**Succinate--CoA ligase (SUCLG2), Equus caballus**

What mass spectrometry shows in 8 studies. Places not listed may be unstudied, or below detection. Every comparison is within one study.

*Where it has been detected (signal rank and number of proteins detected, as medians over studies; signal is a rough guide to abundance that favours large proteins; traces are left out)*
* right ventricle [no. 54 of 4600 (1 study)]
* left ventricle [no. 60 of 3600 (2 studies, 48 to 73)]
* right atrium [no. 88 of 3900 (2 studies, 75 to 100)]
* left atrium [no. 94 of 3100 (3 studies, 66 to 98)]
* yolk sac fluid [no. 110 of 660 (1 study)]
* myofibroblasts [no. 810 of 3200 (1 study)]
* superficial digital flexor tendon [no. 1000 of 4600 (1 study)]
* endometrium [no. 690 of 2000 (1 study)]
* common digital extensor tendon [no. 960 of 3800 (1 study)]
* dental pulp [no. 510 of 880 (1 study)]
* deep digital flexor tendon [no. 1200 of 3900 (1 study)]